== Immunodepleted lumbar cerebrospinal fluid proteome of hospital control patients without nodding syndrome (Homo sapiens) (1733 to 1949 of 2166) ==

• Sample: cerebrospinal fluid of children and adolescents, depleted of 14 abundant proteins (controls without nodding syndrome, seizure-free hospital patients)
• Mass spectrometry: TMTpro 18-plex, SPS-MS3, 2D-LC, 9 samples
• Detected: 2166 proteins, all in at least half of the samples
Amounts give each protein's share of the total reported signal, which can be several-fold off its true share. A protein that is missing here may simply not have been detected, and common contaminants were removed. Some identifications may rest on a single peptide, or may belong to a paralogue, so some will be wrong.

1733. TINAGL1 Tubulointerstitial nephritis antigen-like — 5.6 ppm
1734. RAC2 Ras-related C3 botulinum toxin substrate 2 — 5.5 ppm
1735. CCL16 C-C motif chemokine 16 — 5.5 ppm
1736. IL1RAPL1 Interleukin-1 receptor accessory protein-like 1 — 5.5 ppm
1737. IGHV5-51 Immunoglobulin heavy variable 5-51 — 5.5 ppm
1738. PRL Prolactin — 5.5 ppm
1739. MGAT4A Alpha-1,3-mannosyl-glycoprotein 4-beta-N-acetylglucosaminyltransferase A — 5.5 ppm
1740. DCXR L-xylulose reductase — 5.5 ppm
1741. SNRPB Small nuclear ribonucleoprotein-associated proteins B and B' — 5.5 ppm
1742. HSPH1 Heat shock protein 105 kDa — 5.4 ppm
1743. EXT1 Exostosin-1 — 5.4 ppm
1744. NAGPA N-acetylglucosamine-1-phosphodiester alpha-N-acetylglucosaminidase — 5.4 ppm
1745. ASS1 Argininosuccinate synthase — 5.4 ppm
1746. LOXL1 Lysyl oxidase homolog 1 — 5.4 ppm
1747. SYNCRIP Heterogeneous nuclear ribonucleoprotein Q — 5.4 ppm
1748. PLEK Pleckstrin — 5.4 ppm
1749. CDH22 Cadherin-22 — 5.4 ppm
1750. CD8A T-cell surface glycoprotein CD8 alpha chain — 5.4 ppm
1751. CLIC4 Chloride intracellular channel protein 4 — 5.4 ppm
1752. SEPTIN7 Septin-7 — 5.4 ppm
1753. PF4 Platelet factor 4 — 5.4 ppm
1754. HNRNPL Heterogeneous nuclear ribonucleoprotein L — 5.3 ppm
1755. FAM234B Protein FAM234B — 5.3 ppm
1756. PARP1 Poly [ADP-ribose] polymerase 1 — 5.2 ppm
1757. RAB11A Ras-related protein Rab-11A — 5.2 ppm
1758. PPP1R7 Protein phosphatase 1 regulatory subunit 7 — 5.2 ppm
1759. ERBB2 Receptor tyrosine-protein kinase erbB-2 — 5.2 ppm
1760. TNFSF13 Tumor necrosis factor ligand superfamily member 13 — 5.2 ppm
1761. ICAM3 Intercellular adhesion molecule 3 — 5.2 ppm
1762. HMGN1 Non-histone chromosomal protein HMG-14 — 5.1 ppm
1763. EPHA2 Ephrin type-A receptor 2 — 5.1 ppm
1764. TKFC Triokinase/FMN cyclase — 5.1 ppm
1765. PSMA2 Proteasome subunit alpha type-2 — 5.1 ppm
1766. ANK2 Ankyrin-2 — 5.1 ppm
1767. IGLV3-27 Immunoglobulin lambda variable 3-27 — 5.1 ppm
1768. PCBP1 Poly(rC)-binding protein 1 — 5.1 ppm
1769. GNPDA1 Glucosamine-6-phosphate deaminase 1 — 5.1 ppm
1770. HSPA9 Stress-70 protein, mitochondrial — 5 ppm
1771. PAICS Bifunctional phosphoribosylaminoimidazole carboxylase/phosphoribosylaminoimidazole succinocarboxamide synthetase — 5 ppm
1772. MACROH2A1 Core histone macro-H2A.1 — 5 ppm
1773. DCPS m7GpppX diphosphatase — 5 ppm
1774. ACO2 Aconitate hydratase, mitochondrial — 4.9 ppm
1775. CAB39 Calcium-binding protein 39 — 4.9 ppm
1776. OLFM4 Olfactomedin-4 — 4.9 ppm
1777. CNTNAP3 Contactin-associated protein-like 3 — 4.9 ppm
1778. TXNL1 Thioredoxin-like protein 1 — 4.9 ppm
1779. SELENOF Selenoprotein F — 4.9 ppm
1780. XPNPEP1 Xaa-Pro aminopeptidase 1 — 4.9 ppm
1781. RPS2 Small ribosomal subunit protein uS5 — 4.9 ppm
1782. SBSPON Somatomedin-B and thrombospondin type-1 domain-containing protein — 4.8 ppm
1783. DSCAM Cell adhesion molecule DSCAM — 4.8 ppm
1784. IGLV1-47 Immunoglobulin lambda variable 1-47 — 4.8 ppm
1785. ARPC1B Actin-related protein 2/3 complex subunit 1B — 4.8 ppm
1786. TPM1 Tropomyosin alpha-1 chain — 4.8 ppm
1787. ACP1 Low molecular weight phosphotyrosine protein phosphatase — 4.8 ppm
1788. CD300LF CMRF35-like molecule 1 — 4.8 ppm
1789. SAA2 Serum amyloid A-2 protein — 4.8 ppm
1790. EIF3CL Eukaryotic translation initiation factor 3 subunit C-like protein — 4.7 ppm
1791. LPL Lipoprotein lipase — 4.7 ppm
1792. ANXA4 Annexin A4 — 4.7 ppm
1793. TREX2 Three prime repair exonuclease 2 — 4.7 ppm
1794. RETN Resistin — 4.7 ppm
1795. BLVRA Biliverdin reductase A — 4.7 ppm
1796. NIPSNAP3A Protein NipSnap homolog 3A — 4.7 ppm
1797. CKMT1A Creatine kinase U-type, mitochondrial — 4.7 ppm
1798. SRSF2 Serine/arginine-rich splicing factor 2 — 4.6 ppm
1799. IGHV4-28 Immunoglobulin heavy variable 4-28 — 4.6 ppm
1800. IGHV5-10-1 Immunoglobulin heavy variable 5-10-1 — 4.6 ppm
1801. STK4 Serine/threonine-protein kinase 4 — 4.6 ppm
1802. IGKV2D-29 Immunoglobulin kappa variable 2D-29 — 4.6 ppm
1803. MME Neprilysin — 4.6 ppm
1804. ALPL Alkaline phosphatase, tissue-nonspecific isozyme — 4.6 ppm
1805. PRRT1 Proline-rich transmembrane protein 1 — 4.5 ppm
1806. RPL7 Large ribosomal subunit protein uL30 — 4.5 ppm
1807. USO1 General vesicular transport factor p115 — 4.5 ppm
1808. DARS1 Aspartate--tRNA ligase, cytoplasmic — 4.5 ppm
1809. EPB41L3 Band 4.1-like protein 3 — 4.5 ppm
1810. RSU1 Ras suppressor protein 1 — 4.5 ppm
1811. RAB1A Ras-related protein Rab-1A — 4.5 ppm
1812. IGKV1D-33 Immunoglobulin kappa variable 1D-33 — 4.5 ppm
1813. GDF15 Growth/differentiation factor 15 — 4.4 ppm
1814. MESD LRP chaperone MESD — 4.4 ppm
1815. MMP14 Matrix metalloproteinase-14 — 4.4 ppm
1816. GALC Galactocerebrosidase — 4.4 ppm
1817. XYLT2 Xylosyltransferase 2 — 4.4 ppm
1818. GSTM1 Glutathione S-transferase Mu 1 — 4.4 ppm
1819. H2AC20 Histone H2A type 2-C — 4.4 ppm
1820. HDHD2 Haloacid dehalogenase-like hydrolase domain-containing protein 2 — 4.4 ppm
1821. RPS23 Small ribosomal subunit protein uS12 — 4.4 ppm
1822. EIF6 Eukaryotic translation initiation factor 6 — 4.4 ppm
1823. PTPRU Receptor-type tyrosine-protein phosphatase U — 4.4 ppm
1824. ATP2B2 Plasma membrane calcium-transporting ATPase 2 — 4.4 ppm
1825. FRAS1 Extracellular matrix organizing protein FRAS1 — 4.3 ppm
1826. LSM2 U6 snRNA-associated Sm-like protein LSm2 — 4.3 ppm
1827. GABARAPL1 Gamma-aminobutyric acid receptor-associated protein-like 1 — 4.3 ppm
1828. HNRNPM Heterogeneous nuclear ribonucleoprotein M — 4.3 ppm
1829. ARPC4 Actin-related protein 2/3 complex subunit 4 — 4.3 ppm
1830. ESM1 Endothelial cell-specific molecule 1 — 4.3 ppm
1831. SGSH N-sulphoglucosamine sulphohydrolase — 4.3 ppm
1832. BDNF Neurotrophic factor BDNF precursor form — 4.3 ppm
1833. CDA Cytidine deaminase — 4.2 ppm
1834. COX6B1 Cytochrome c oxidase subunit 6B1 — 4.2 ppm
1835. DES Desmin — 4.2 ppm
1836. BMP1 Bone morphogenetic protein 1 — 4.2 ppm
1837. HHIP Hedgehog-interacting protein — 4.2 ppm
1838. VEGFC Vascular endothelial growth factor C — 4.2 ppm
1839. CFHR3 Complement factor H-related protein 3 — 4.2 ppm
1840. TENM3 Teneurin-3 — 4.1 ppm
1841. RNF149 E3 ubiquitin-protein ligase RNF149 — 4.1 ppm
1842. LRPAP1 Alpha-2-macroglobulin receptor-associated protein — 4.1 ppm
1843. RARS1 Arginine--tRNA ligase, cytoplasmic — 4.1 ppm
1844. EIF4B Eukaryotic translation initiation factor 4B — 4 ppm
1845. CST1 Cystatin-SN — 4 ppm
1846. DCHS1 Protocadherin-16 — 4 ppm
1847. FCER2 Low affinity immunoglobulin epsilon Fc receptor — 4 ppm
1848. VEGFA Vascular endothelial growth factor A, long form — 3.9 ppm
1849. INAFM1 Putative transmembrane protein INAFM1 — 3.9 ppm
1850. SLC12A5 Solute carrier family 12 member 5 — 3.9 ppm
1851. TNFAIP6 Tumor necrosis factor-inducible gene 6 protein — 3.9 ppm
1852. PTGES3 Prostaglandin E synthase 3 — 3.9 ppm
1853. FZD1 Frizzled-1 — 3.9 ppm
1854. EIF4G1 Eukaryotic translation initiation factor 4 gamma 1 — 3.9 ppm
1855. IGKV1D-13 Immunoglobulin kappa variable 1D-13 — 3.9 ppm
1856. ANXA11 Annexin A11 — 3.9 ppm
1857. SERPINA12 Serpin A12 — 3.9 ppm
1858. ATP1B3 Sodium/potassium-transporting ATPase subunit beta-3 — 3.8 ppm
1859. RPL31 Large ribosomal subunit protein eL31 — 3.8 ppm
1860. SIGLEC7 Sialic acid-binding Ig-like lectin 7 — 3.8 ppm
1861. FNBP1 Formin-binding protein 1 — 3.8 ppm
1862. HSPA4L Heat shock 70 kDa protein 4L — 3.8 ppm
1863. NT5C3A Cytosolic 5'-nucleotidase 3A — 3.8 ppm
1864. MGAT3 Beta-1,4-mannosyl-glycoprotein 4-beta-N-acetylglucosaminyltransferase — 3.7 ppm
1865. PDXK Pyridoxal kinase — 3.7 ppm
1866. PCDHB15 Protocadherin beta-15 — 3.7 ppm
1867. TSC22D2 TSC22 domain family protein 2 — 3.7 ppm
1868. GIMAP4 GTPase IMAP family member 4 — 3.7 ppm
1869. B4GALNT4 N-acetyl-beta-glucosaminyl-glycoprotein 4-beta-N-acetylgalactosaminyltransferase 1 — 3.7 ppm
1870. TCEAL6 Transcription elongation factor A protein-like 6 — 3.7 ppm
1871. NME2 Nucleoside diphosphate kinase B — 3.7 ppm
1872. RPL30 Large ribosomal subunit protein eL30 — 3.7 ppm
1873. SNRPD2 Small nuclear ribonucleoprotein Sm D2 — 3.6 ppm
1874. SCRN1 Secernin-1 — 3.6 ppm
1875. SYT2 Synaptotagmin-2 — 3.6 ppm
1876. FLRT1 Leucine-rich repeat transmembrane protein FLRT1 — 3.6 ppm
1877. NT5E 5'-nucleotidase — 3.6 ppm
1878. CLEC14A C-type lectin domain family 14 member A — 3.6 ppm
1879. MZB1 Marginal zone B- and B1-cell-specific protein — 3.6 ppm
1880. IGLV1-51 Immunoglobulin lambda variable 1-51 — 3.6 ppm
1881. ATP6V1A V-type proton ATPase catalytic subunit A — 3.6 ppm
1882. HAAO 3-hydroxyanthranilate 3,4-dioxygenase — 3.5 ppm
1883. KREMEN1 Kremen protein 1 — 3.5 ppm
1884. IFIT1 Antiviral innate immune response effector IFIT1 — 3.5 ppm
1885. CKAP4 Cytoskeleton-associated protein 4 — 3.5 ppm
1886. RPSA2 Small ribosomal subunit protein uS2B — 3.5 ppm
1887. DCTN1 Dynactin subunit 1 — 3.5 ppm
1888. LILRB1 Leukocyte immunoglobulin-like receptor subfamily B member 1 — 3.5 ppm
1889. DLD Dihydrolipoyl dehydrogenase, mitochondrial — 3.5 ppm
1890. CHMP4B Charged multivesicular body protein 4b — 3.5 ppm
1891. CILP Cartilage intermediate layer protein 1 — 3.5 ppm
1892. HSPA2 Heat shock-related 70 kDa protein 2 — 3.4 ppm
1893. ARSB Arylsulfatase B — 3.4 ppm
1894. ST6GAL1 Beta-galactoside alpha-2,6-sialyltransferase 1 — 3.4 ppm
1895. IGHV4-61 Immunoglobulin heavy variable 4-61 — 3.4 ppm
1896. FZD7 Frizzled-7 — 3.4 ppm
1897. CTSV Cathepsin L2 — 3.4 ppm
1898. MAT2A S-adenosylmethionine synthase isoform type-2 — 3.4 ppm
1899. IGKV3D-20 Immunoglobulin kappa variable 3D-20 — 3.3 ppm
1900. MANEA Glycoprotein endo-alpha-1,2-mannosidase — 3.3 ppm
1901. RNASE7 Ribonuclease 7 — 3.3 ppm
1902. ADCYAP1 Pituitary adenylate cyclase-activating polypeptide — 3.3 ppm
1903. ZG16 Zymogen granule membrane protein 16 — 3.3 ppm
1904. DDR2 Discoidin domain-containing receptor 2 — 3.3 ppm
1905. ULBP2 UL16-binding protein 2 — 3.3 ppm
1906. IGLL1 Immunoglobulin lambda-like polypeptide 1 — 3.2 ppm
1907. AP2A1 AP-2 complex subunit alpha-1 — 3.2 ppm
1908. TIMP3 Metalloproteinase inhibitor 3 — 3.2 ppm
1909. APOF Apolipoprotein F — 3.2 ppm
1910. IGLV3-9 Immunoglobulin lambda variable 3-9 — 3.2 ppm
1911. DDI2 Protein DDI1 homolog 2 — 3.2 ppm
1912. KIF5B Kinesin-1 heavy chain — 3.2 ppm
1913. LY86 Lymphocyte antigen 86 — 3.2 ppm
1914. IGKV1OR2-108 Immunoglobulin kappa variable 1/OR2-108 (non-functional) — 3.2 ppm
1915. A4GALT Lactosylceramide 4-alpha-galactosyltransferase — 3.2 ppm
1916. ARHGAP1 Rho GTPase-activating protein 1 — 3.1 ppm
1917. BIN1 Myc box-dependent-interacting protein 1 — 3.1 ppm
1918. DIPK1C Divergent protein kinase domain 1C — 3.1 ppm
1919. CCT7 T-complex protein 1 subunit eta — 3.1 ppm
1920. VLDLR Very low-density lipoprotein receptor — 3 ppm
1921. TWF1 Twinfilin-1 — 3 ppm
1922. FCGR3B Low affinity immunoglobulin gamma Fc region receptor III-B — 3 ppm
1923. ANXA7 Annexin A7 — 3 ppm
1924. LY6E Lymphocyte antigen 6E — 3 ppm
1925. B3GNT9 UDP-GlcNAc:betaGal beta-1,3-N-acetylglucosaminyltransferase 9 — 3 ppm
1926. HSPD1 60 kDa heat shock protein, mitochondrial — 3 ppm
1927. PPP1CC Serine/threonine-protein phosphatase PP1-gamma catalytic subunit — 3 ppm
1928. SEMA3A Semaphorin-3A — 3 ppm
1929. SF3B6 Splicing factor 3B subunit 6 — 3 ppm
1930. IGHV3-49 Immunoglobulin heavy variable 3-49 — 3 ppm
1931. FCMR Immunoglobulin mu Fc receptor — 3 ppm
1932. GNB2 Guanine nucleotide-binding protein G(I)/G(S)/G(T) subunit beta-2 — 3 ppm
1933. DNASE1 Deoxyribonuclease-1 — 2.9 ppm
1934. SUMF1 Formylglycine-generating enzyme — 2.9 ppm
1935. PMP2 Myelin P2 protein — 2.9 ppm
1936. BMP6 Bone morphogenetic protein 6 — 2.9 ppm
1937. GGT5 Glutathione hydrolase 5 proenzyme — 2.9 ppm
1938. HNRNPH1 Heterogeneous nuclear ribonucleoprotein H — 2.9 ppm
1939. MFRP Membrane frizzled-related protein — 2.9 ppm
1940. SNX6 Sorting nexin-6 — 2.8 ppm
1941. BCAP31 B-cell receptor-associated protein 31 — 2.8 ppm
1942. HDGFL3 Hepatoma-derived growth factor-related protein 3 — 2.8 ppm
1943. FNDC4 Fibronectin type III domain-containing protein 4 — 2.8 ppm
1944. PDCD1LG2 Programmed cell death 1 ligand 2 — 2.7 ppm
1945. HMOX1 Heme oxygenase 1 — 2.7 ppm
1946. TGM2 Protein-glutamine gamma-glutamyltransferase 2 — 2.7 ppm
1947. RPIA Ribose-5-phosphate isomerase — 2.7 ppm
1948. NTNG2 Netrin-G2 — 2.7 ppm
1949. NRSN2 Neurensin-2 — 2.7 ppm